# Synthetase, putative (PP_1111), Pseudomonas putida

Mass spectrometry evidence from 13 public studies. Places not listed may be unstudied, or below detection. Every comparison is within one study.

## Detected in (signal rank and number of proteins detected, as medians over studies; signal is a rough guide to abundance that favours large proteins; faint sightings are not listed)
• cultured cells — rank 700 of 2000 (13 studies, middle half 620 to 790)

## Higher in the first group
• high sugar mixture vs glucose minimal medium, evolved strain LSM1 — cells of engineered Pseudomonas putida KT2440 strains — 1.6x (n=4)

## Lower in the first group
• p-coumarate added to D-alanine and L-malate vs D-alanine and L-malate alone — engineered Pseudomonas putida KT2440 strain grown in M9 minimal medium — 5.5x (n=3)
• isoprenol vs no isoprenol — Pseudomonas putida KT2440 strain HGL0496 cultured in M9 glucose medium — 1.6x (n=3)
• isoprenol vs no isoprenol — Pseudomonas putida KT2440 strain HGL0500 cultured in M9 glucose medium — 1.5x (n=3)
• isoprenol vs no isoprenol — Pseudomonas putida KT2440 strain HGL0638 cultured in M9 glucose medium — 7.3x (n=3)
• acetate vs glucose as carbon source — Pseudomonas putida KT2440 wild-type strain cultures — 4.3x (n=3)
• 24 h vs 8 h in deepwell plates — Pseudomonas putida KT2440 engineered strain 2595 — 3.2x (n=3)
• 48 h vs 8 h in deepwell plates — Pseudomonas putida KT2440 engineered strain 2595 — 5.1x (n=3)
• 48 h vs 8 h in tubes — Pseudomonas putida KT2440 engineered strain 2595 — 4.2x (n=3)